Title: Rattus norvegicus Mettl14 (N(6)-adenosine-methyltransferase non-catalytic subunit METTL14) [B2RYI4]

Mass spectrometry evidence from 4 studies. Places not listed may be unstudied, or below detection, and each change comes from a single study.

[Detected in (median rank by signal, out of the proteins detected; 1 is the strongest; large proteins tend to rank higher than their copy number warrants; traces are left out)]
* cultured neuronal cells	rank 2100 of 6300 (1 study)
* heart primordium	rank 4000 of 7200 (1 study)
* primitive heart tube	rank 4200 of 7100 (1 study)
* INS-1E cells	rank 5200 of 10000 (1 study)

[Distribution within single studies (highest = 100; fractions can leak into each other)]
* fractions of INS-1E cells: nucleus 100, membranes 50, cytoplasm 40, whole 36

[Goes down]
* membrane-enriched fraction of rat L6 myoblast cell line differentiated into myotubes | 3 days of differentiation vs undifferentiated myoblasts | 1.3x (n=3)
* membrane-enriched fraction of rat L6 myoblast cell line differentiated into myotubes | 7-day myotubes vs undifferentiated myoblasts | 1.5x (n=3)

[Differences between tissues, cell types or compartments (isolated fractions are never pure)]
* Rattus norvegicus INS-1E cells | nucleus vs total lysate | 2.6x higher (n=3)